# Escherichia coli BW25113 lacking both TolC and YbjP versus wild type, stationary phase (1 to 209 of 419)

TolC forms the outer membrane exit duct of the AcrAB and MacAB multidrug efflux pumps and of type I secretion, and the lipoprotein YbjP binds its periplasmic face. A tolC ybjP double deletion and the parent strain BW25113 were grown in Mueller Hinton broth into stationary phase, and their whole-cell proteomes were compared. Cells without TolC cannot export many metabolites and toxic compounds and often show envelope stress.

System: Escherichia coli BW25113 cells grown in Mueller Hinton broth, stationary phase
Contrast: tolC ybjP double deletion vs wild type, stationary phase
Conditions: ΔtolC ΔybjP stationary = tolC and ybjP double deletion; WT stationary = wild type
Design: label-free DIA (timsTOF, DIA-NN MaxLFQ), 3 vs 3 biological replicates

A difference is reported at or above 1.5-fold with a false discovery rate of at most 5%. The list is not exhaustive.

Of 2523 proteins tested, 152 were higher and 267 lower in “ΔtolC ΔybjP stationary” than in “WT stationary”.

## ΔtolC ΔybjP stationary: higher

| gene name | accession | protein name | factor | replicates agreeing |
| --- | --- | --- | --- | --- |
| fimA | P04128 | Type-1 fimbrial protein, A chain | 36-fold | 3/3 |
| spy | P77754 | Periplasmic chaperone Spy | 31-fold | 3/3 |
| fimC | P31697 | Chaperone protein FimC | 24-fold | 3/3 |
| fimH | P08191 | Type 1 fimbrin D-mannose specific adhesin | 15-fold | 3/3 |
| clpA | P0ABH9 | ATP-dependent Clp protease ATP-binding subunit ClpA | 14-fold | 3/3 |
| yhcN | P64614 | Uncharacterized protein YhcN | 10-fold | 3/3 |
| fepA | P05825 | Ferrienterobactin receptor | 9.5-fold | 3/3 |
| borD | P77330 | Prophage lipoprotein Bor homolog | 7.3-fold | 3/3 |
| dppF | P37313 | Dipeptide transport ATP-binding protein DppF | 7.1-fold | 3/3 |
| rmf | P0AFW2 | Ribosome modulation factor | 6.5-fold | 3/3 |
| ydiH | P64476 | Uncharacterized protein YdiH | 6-fold | 3/3 |
| ybaA | P0AAQ6 | Uncharacterized protein YbaA | 4.6-fold | 3/3 |
| dppD | P0AAG0 | Dipeptide transport ATP-binding protein DppD | 4.2-fold | 3/3 |
| dppB | P0AEF8 | Dipeptide transport system permease protein DppB | 3.9-fold | 3/3 |
| yncE | P76116 | Uncharacterized protein YncE | 3.3-fold | 3/3 |
| astA | P0AE37 | Arginine N-succinyltransferase | 3.3-fold | 3/3 |
| entA | P15047 | 2,3-dihydro-2,3-dihydroxybenzoate dehydrogenase | 3.2-fold | 3/3 |
| uidA | P05804 | Beta-glucuronidase | 2.9-fold | 3/3 |
| glaH | P76621 | Glutarate 2-hydroxylase | 2.9-fold | 3/3 |
| fadE | Q47146 | Acyl-coenzyme A dehydrogenase | 2.9-fold | 3/3 |
| astB | P76216 | N-succinylarginine dihydrolase | 2.9-fold | 3/3 |
| astD | P76217 | N-succinylglutamate 5-semialdehyde dehydrogenase | 2.8-fold | 3/3 |
| rplW | P0ADZ0 | Large ribosomal subunit protein uL23 | 2.8-fold | 3/3 |
| prpE | P77495 | Propionate--CoA ligase | 2.8-fold | 3/3 |
| fhuD | P07822 | Iron(3+)-hydroxamate-binding protein FhuD | 2.7-fold | 3/3 |
| eutQ | P76555 | Acetate kinase EutQ | 2.6-fold | 3/3 |
| astE | P76215 | Succinylglutamate desuccinylase | 2.5-fold | 3/3 |
| iraP | P0AAN9 | Anti-adapter protein IraP | 2.5-fold | 3/3 |
| astC | P77581 | Succinylornithine transaminase | 2.5-fold | 3/3 |
| lsrK | P77432 | Autoinducer-2 kinase | 2.5-fold | 3/3 |
| aldB | P37685 | Aldehyde dehydrogenase B | 2.4-fold | 3/3 |
| yjdJ | P39274 | Uncharacterized protein YjdJ | 2.4-fold | 3/3 |
| entB | P0ADI4 | Enterobactin synthase component B | 2.3-fold | 3/3 |
| csrA | P69913 | Carbon storage regulator | 2.3-fold | 3/3 |
| ybhF | P0A9U1 | Probable multidrug ABC transporter ATP-binding protein YbhF | 2.2-fold | 3/3 |
| atpB | P0AB98 | ATP synthase subunit a | 2.2-fold | 3/3 |
| ynfD | P76172 | Uncharacterized protein YnfD | 2.2-fold | 3/3 |
| yjbJ | P68206 | UPF0337 protein YjbJ | 2.2-fold | 3/3 |
| ymgA | P75992 | Probable two-component-system connector protein YmgA | 2.2-fold | 3/3 |
| ybhG | P75777 | UPF0194 membrane protein YbhG | 2.2-fold | 3/3 |
| cbpM | P63264 | Chaperone modulatory protein CbpM | 2.2-fold | 3/3 |
| entF | P11454 | Enterobactin synthase component F | 2.2-fold | 3/3 |
| fadA | P21151 | 3-ketoacyl-CoA thiolase FadA | 2.2-fold | 3/3 |
| cpxP | P0AE85 | Periplasmic protein CpxP | 2.2-fold | 3/3 |
| yhhA | P0ADX7 | Uncharacterized protein YhhA | 2.1-fold | 3/3 |
| fadB | P21177 | Fatty acid oxidation complex subunit alpha | 2.1-fold | 3/3 |
| cecR | P0ACU0 | HTH-type transcriptional dual regulator CecR | 2.1-fold | 3/3 |
| exbD | P0ABV2 | Biopolymer transport protein ExbD | 2.1-fold | 3/3 |
| qseB | P52076 | Transcriptional regulatory protein QseB | 2.1-fold | 3/3 |
| lhgD | P37339 | L-2-hydroxyglutarate dehydrogenase | 2-fold | 3/3 |
| ybhS | P0AFQ2 | Probable multidrug ABC transporter permease YbhS | 2-fold | 3/3 |
| gmhB | P63228 | D-glycero-beta-D-manno-heptose-1,7-bisphosphate 7-phosphatase | 2-fold | 3/3 |
| entE | P10378 | Enterobactin synthase component E | 2-fold | 3/3 |
| lsrG | P64461 | (4S)-4-hydroxy-5-phosphonooxypentane-2,3-dione isomerase | 2-fold | 3/3 |
| ygaM | P0ADQ7 | Uncharacterized protein YgaM | 2-fold | 3/3 |
| ibpB | P0C058 | Small heat shock protein IbpB | 2-fold | 3/3 |
| pfkB | P06999 | ATP-dependent 6-phosphofructokinase isozyme 2 | 2-fold | 3/3 |
| lldD | P33232 | L-lactate dehydrogenase | 1.9-fold | 3/3 |
| baeS | P30847 | Signal transduction histidine-protein kinase BaeS | 1.9-fold | 3/3 |
| prpB | P77541 | 2-methylisocitrate lyase | 1.9-fold | 3/3 |
| deoC | P0A6L0 | Deoxyribose-phosphate aldolase | 1.9-fold | 3/3 |
| gsiC | P75798 | Glutathione transport system permease protein GsiC | 1.9-fold | 3/3 |
| nudI | P52006 | Nucleoside triphosphatase NudI | 1.9-fold | 3/3 |
| yjdN | P16681 | Protein YjdN | 1.9-fold | 3/3 |
| fes | P13039 | Iron(III) enterobactin esterase | 1.9-fold | 3/3 |
| nfsA | P17117 | Oxygen-insensitive NADPH nitroreductase | 1.9-fold | 3/3 |
| yaeR | P52096 | Uncharacterized protein YaeR | 1.9-fold | 3/3 |
| yihV | P32143 | Sulfofructose kinase | 1.9-fold | 3/3 |
| mgtA | P0ABB8 | Magnesium-transporting ATPase, P-type 1 | 1.8-fold | 3/3 |
| ybdR | P77316 | Uncharacterized zinc-type alcohol dehydrogenase-like protein YbdR | 1.8-fold | 3/3 |
| emrA | P27303 | Multidrug export protein EmrA | 1.8-fold | 3/3 |
| fhuC | P07821 | Iron(3+)-hydroxamate import ATP-binding protein FhuC | 1.8-fold | 3/3 |
| nrdH | P0AC65 | Glutaredoxin-like protein NrdH | 1.8-fold | 3/3 |
| acrD | P24177 | Probable aminoglycoside efflux pump | 1.8-fold | 3/3 |
| mdtB | P76398 | Multidrug resistance protein MdtB | 1.8-fold | 3/3 |
| ansB | P00805 | L-asparaginase 2 | 1.8-fold | 3/3 |

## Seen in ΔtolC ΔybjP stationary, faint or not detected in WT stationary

| gene | protein id | protein | replicates detected |
| --- | --- | --- | --- |
| fimD | P30130 | Outer membrane usher protein FimD | 3/3 |
| fhuA | P06971 | Ferrichrome outer membrane transporter/phage receptor | 3/3 |
| lrhA | P36771 | Probable HTH-type transcriptional regulator LrhA | 3/3 |
| fimF | P08189 | Protein FimF | 3/3 |
| fimG | P08190 | Protein FimG | 3/3 |
| cirA | P17315 | Colicin I receptor | 3/3 |
| paaC | P76079 | 1,2-phenylacetyl-CoA epoxidase, subunit C | 3/3 |
| paaB | P76078 | 1,2-phenylacetyl-CoA epoxidase, subunit B | 3/3 |
| ebgC | P0AC73 | Evolved beta-galactosidase subunit beta | 3/3 |
| fieF | P69380 | Cation-efflux pump FieF | 3/3 |
| psiF | P0AFM4 | Phosphate starvation-inducible protein PsiF | 3/3 |
| entH | P0A8Y8 | Proofreading thioesterase EntH | 3/3 |

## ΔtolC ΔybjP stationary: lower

| gene | protein id | description | factor | replicates agreeing |
| --- | --- | --- | --- | --- |
| fliC | P04949 | Flagellin | 670-fold | 3/3 |
| tdcD | P11868 | Propionate kinase | 110-fold | 3/3 |
| cheY | P0AE67 | Chemotaxis protein CheY | 54-fold | 3/3 |
| flgH | P0A6S0 | Flagellar L-ring protein | 48-fold | 2/2 |
| fliA | P0AEM6 | RNA polymerase sigma factor FliA | 46-fold | 2/2 |
| sstT | P0AGE4 | Serine/threonine transporter SstT | 40-fold | 3/3 |
| puuA | P78061 | Gamma-glutamylputrescine synthetase PuuA | 32-fold | 3/3 |
| puuD | P76038 | Gamma-glutamyl-gamma-aminobutyrate hydrolase PuuD | 24-fold | 3/3 |
| puuC | P23883 | NADP/NAD-dependent aldehyde dehydrogenase PuuC | 22-fold | 3/3 |
| tdcB | P0AGF6 | L-threonine dehydratase catabolic TdcB | 16-fold | 3/3 |
| puuE | P50457 | 4-aminobutyrate aminotransferase PuuE | 14-fold | 3/3 |
| flgM | P0AEM4 | Negative regulator of flagellin synthesis | 13-fold | 3/3 |
| rbsC | P0AGI1 | Ribose import permease protein RbsC | 13-fold | 3/3 |
| ompF | P02931 | Outer membrane porin F | 13-fold | 3/3 |
| rpmF | P0A7N4 | Large ribosomal subunit protein bL32 | 12-fold | 3/3 |
| recE | P15032 | Exodeoxyribonuclease 8 | 10-fold | 3/3 |
| rbsA | P04983 | Ribose import ATP-binding protein RbsA | 10-fold | 3/3 |
| fucR | P0ACK8 | L-fucose operon activator | 10-fold | 3/3 |
| fis | P0A6R3 | DNA-binding protein Fis | 10-fold | 3/3 |
| clpS | P0A8Q6 | ATP-dependent Clp protease adapter protein ClpS | 8.7-fold | 3/3 |
| rbsD | P04982 | D-ribose pyranase | 8.4-fold | 3/3 |
| araG | P0AAF3 | Arabinose import ATP-binding protein AraG | 8.3-fold | 2/2 |
| ygeW | Q46803 | Putative carbamoyltransferase YgeW | 7.6-fold | 3/3 |
| patA | P42588 | Putrescine aminotransferase | 7-fold | 3/3 |
| sdaB | P30744 | L-serine dehydratase 2 | 6.6-fold | 3/3 |
| thrP | P27837 | Threonine/serine transporter ThrP | 6.5-fold | 3/3 |
| sdiA | P07026 | Regulatory protein SdiA | 6.1-fold | 2/2 |
| racC | P15033 | Protein RacC | 6.1-fold | 3/3 |
| ygfK | Q46811 | Putative oxidoreductase YgfK | 6-fold | 3/3 |
| ynjH | P76227 | Uncharacterized protein YnjH | 6-fold | 2/2 |
| rbsK | P0A9J6 | Ribokinase | 5.8-fold | 3/3 |
| dppA | P23847 | Dipeptide-binding protein | 5.7-fold | 3/3 |
| recT | P33228 | Protein RecT | 5.4-fold | 3/3 |
| insH21/insH1/insH2/… | A0A385XJE6 | Transposase InsH for insertion sequence element IS5U | 5.2-fold | 3/3 |
| xdhA | Q46799 | Putative xanthine dehydrogenase molybdenum-binding subunit XdhA | 5.2-fold | 3/3 |
| rbsB | P02925 | Ribose import binding protein RbsB | 4.5-fold | 3/3 |
| ygeY | P65807 | Uncharacterized protein YgeY | 4.5-fold | 3/3 |
| xdhD | Q46814 | Probable hypoxanthine oxidase XdhD | 4.4-fold | 3/3 |
| ssnA | Q46812 | Putative aminohydrolase SsnA | 4.4-fold | 3/3 |
| modB | P0AF01 | Molybdenum transport system permease protein ModB | 4.2-fold | 3/3 |
| ymgD | P0AB46 | Uncharacterized protein YmgD | 4-fold | 3/3 |
| argI | P04391 | Ornithine carbamoyltransferase subunit I | 4-fold | 2/2 |
| lysR | P03030 | Transcriptional activator protein LysR | 3.8-fold | 2/2 |
| cysC | P0A6J1 | Adenylyl-sulfate kinase | 3.8-fold | 3/3 |
| gdhA | P00370 | NADP-specific glutamate dehydrogenase | 3.7-fold | 3/3 |
| yadI | P36881 | Putative phosphotransferase enzyme IIA component YadI | 3.6-fold | 3/3 |
| gltK | P0AER5 | Glutamate/aspartate import permease protein GltK | 3.4-fold | 3/3 |
| cycA | P0AAE0 | D-serine/D-alanine/glycine transporter | 3.3-fold | 3/3 |
| ampH | P0AD70 | D-alanyl-D-alanine-carboxypeptidase/endopeptidase AmpH | 3.3-fold | 3/3 |
| ynaE/ydfK | P76073 | Uncharacterized protein YnaE | 3.2-fold | 3/3 |
| fucK | P11553 | L-fuculokinase | 3.2-fold | 2/2 |
| ydiY | P76206 | Uncharacterized protein YdiY | 3.2-fold | 3/3 |
| xdhC | Q46801 | Putative xanthine dehydrogenase iron-sulfur-binding subunit XdhC | 3.2-fold | 3/3 |
| xdhB | Q46800 | Putative xanthine dehydrogenase FAD-binding subunit XdhB | 3.1-fold | 3/3 |
| ygeX | P66899 | Diaminopropionate ammonia-lyase | 3.1-fold | 3/3 |
| livJ | P0AD96 | Leu/Ile/Val-binding protein | 3-fold | 3/3 |
| yqiB | P0ADU7 | Uncharacterized protein YqiB | 3-fold | 2/2 |
| narJ | P0AF26 | Nitrate reductase molybdenum cofactor assembly chaperone NarJ | 3-fold | 3/3 |
| tdcA | P0ACQ7 | HTH-type transcriptional regulator TdcA | 3-fold | 3/3 |
| livK | P04816 | Leucine-specific-binding protein | 3-fold | 3/3 |
| yjiM | P39384 | Putative dehydratase subunit YjiM | 2.8-fold | 3/3 |
| aat | P0A8P1 | Leucyl/phenylalanyl-tRNA--protein transferase | 2.8-fold | 3/3 |
| modC | P09833 | Molybdenum import ATP-binding protein ModC | 2.7-fold | 3/3 |
| gltI | P37902 | Glutamate/aspartate import solute-binding protein | 2.7-fold | 3/3 |
| proP | P0C0L7 | Proline/betaine transporter | 2.7-fold | 3/3 |
| nudF | Q93K97 | ADP-ribose pyrophosphatase | 2.7-fold | 3/3 |
| rpmG | P0A7N9 | Large ribosomal subunit protein bL33 | 2.6-fold | 3/3 |
| csiE | P54901 | Stationary phase-inducible protein CsiE | 2.6-fold | 3/3 |
| rpmA | P0A7L8 | Large ribosomal subunit protein bL27 | 2.6-fold | 3/3 |
| cstA | P15078 | Peptide transporter CstA | 2.6-fold | 3/3 |
| argT | P09551 | Lysine/arginine/ornithine-binding periplasmic protein | 2.5-fold | 3/3 |
| gltD | P09832 | Glutamate synthase [NADPH] small chain | 2.5-fold | 3/3 |
| yhjC | P37641 | Uncharacterized HTH-type transcriptional regulator YhjC | 2.5-fold | 3/3 |
| hyaC | P0AAM1 | Probable Ni/Fe-hydrogenase 1 B-type cytochrome subunit | 2.5-fold | 3/3 |
| ompT | P09169 | Protease 7 | 2.5-fold | 3/3 |
| yqiA | P0A8Z7 | Esterase YqiA | 2.5-fold | 3/3 |
| ilvE | P0AB80 | Branched-chain-amino-acid aminotransferase | 2.5-fold | 3/3 |

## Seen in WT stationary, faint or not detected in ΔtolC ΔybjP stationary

| gene | protein id | protein | replicates detected |
| --- | --- | --- | --- |
| ybjP | P75818 | Uncharacterized lipoprotein YbjP | 3/3 |
| tsr | P02942 | Methyl-accepting chemotaxis protein I | 3/3 |
| tar | P07017 | Methyl-accepting chemotaxis protein II | 3/3 |
| tolC | P02930 | Outer membrane protein TolC | 3/3 |
| cheW | P0A964 | Chemotaxis protein CheW | 3/3 |
| flgL | P29744 | Flagellar hook-associated protein 3 | 3/3 |
| crfC | P0DM85 | Clamp-binding protein CrfC | 3/3 |
| trg | P05704 | Methyl-accepting chemotaxis protein III | 3/3 |
| ycgR | P76010 | Flagellar brake protein YcgR | 3/3 |
| cheA | P07363 | Chemotaxis protein CheA | 3/3 |
| fliD | P24216 | Flagellar hook-associated protein 2 | 3/3 |
| fliM | P06974 | Flagellar motor switch protein FliM | 3/3 |
| flgE | P75937 | Flagellar hook protein FlgE | 3/3 |
| flhA | P76298 | Flagellar biosynthesis protein FlhA | 3/3 |
| fliF | P25798 | Flagellar M-ring protein | 3/3 |
| motA | P09348 | Motility protein A | 3/3 |
| flgK | P33235 | Flagellar hook-associated protein 1 | 3/3 |
| flhE | P76297 | Flagellar protein FlhE | 3/3 |
| fliH | P31068 | Flagellar assembly protein FliH | 3/3 |
| cheB | P07330 | Protein-glutamate methylesterase/protein-glutamine glutaminase | 3/3 |
| hcaR | Q47141 | Hca operon transcriptional activator HcaR | 3/3 |
| flgI | P0A6S3 | Flagellar P-ring protein | 3/3 |
| motB | P0AF06 | Motility protein B | 3/3 |
| yjcZ | P39267 | Uncharacterized protein YjcZ | 3/3 |
| tap | P07018 | Methyl-accepting chemotaxis protein IV | 3/3 |
| flgG | P0ABX5 | Flagellar basal-body rod protein FlgG | 3/3 |
| fliO | P22586 | Flagellar protein FliO | 3/3 |
| flgC | P0ABX2 | Flagellar basal-body rod protein FlgC | 3/3 |
| fumD | P0ACX5 | Fumarase D | 3/3 |
| cueR | P0A9G4 | HTH-type transcriptional regulator CueR | 3/3 |
| flgF | P75938 | Flagellar basal-body rod protein FlgF | 3/3 |
| fliI | P52612 | Flagellum-specific ATP synthase | 3/3 |
| flgN | P43533 | Flagella synthesis protein FlgN | 3/3 |
| mqo | P33940 | Malate:quinone oxidoreductase | 3/3 |
| fliP | P0AC05 | Flagellar biosynthetic protein FliP | 3/3 |
| puuB | P37906 | Gamma-glutamylputrescine oxidoreductase | 3/3 |
| flgB | P0ABW9 | Flagellar basal body rod protein FlgB | 3/3 |
| yecR | P76308 | Uncharacterized protein YecR | 3/3 |
| ydaS | P76063 | Putative transcriptional regulator YdaS | 3/3 |
| gadW | P63201 | HTH-type transcriptional regulator GadW | 3/3 |
| fliL | P0ABX8 | Flagellar protein FliL | 3/3 |
| cheR | P07364 | Chemotaxis protein methyltransferase | 3/3 |
| glpC | P0A996 | Anaerobic glycerol-3-phosphate dehydrogenase subunit C | 3/3 |
| flhB | P76299 | Flagellar biosynthetic protein FlhB | 3/3 |

Flagellin and the rest of the flagellar and chemotaxis machinery drop steeply, while type 1 fimbrial proteins and the envelope stress chaperone Spy rise. Iron uptake proteins, including the siderophore receptors FepA, FhuA and CirA and the enterobactin enzymes EntA and EntH, are higher, as are the arginine succinyltransferase (Ast) pathway enzymes. TolC and YbjP are not detected in the mutant, as expected.